Pebp1 (Phosphatidylethanolamine-binding protein 1) in Cricetulus griseus

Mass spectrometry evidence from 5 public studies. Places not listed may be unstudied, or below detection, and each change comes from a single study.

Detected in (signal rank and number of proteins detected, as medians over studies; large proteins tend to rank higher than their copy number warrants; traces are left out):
- CHO-K1 cells	#150 of 3700 (4 studies, 35 to 330)
- CHO-K1GS cells	#590 of 4700 (1 study)

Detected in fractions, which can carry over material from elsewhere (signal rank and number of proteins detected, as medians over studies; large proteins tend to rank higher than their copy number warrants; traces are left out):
- CHO cells, culture medium	#22 of 1400 (1 study)
- CHO-K1 cells, microvesicles	#58 of 300 (1 study)

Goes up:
- stationary phase (168 h) vs exponential growth phase (96 h) — non-antibody-producing CHO-K1GS cells grown in shake-flask culture — 1.5-fold (n=4)

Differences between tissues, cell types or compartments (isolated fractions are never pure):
- small extracellular vesicles vs microvesicles, logarithmic phase — Cricetulus griseus CHO-K1 cells — 6.4-fold lower (n=2)
- small extracellular vesicles vs soluble host cell protein, late death phase — Cricetulus griseus CHO-K1 cells — 13-fold lower (n=2)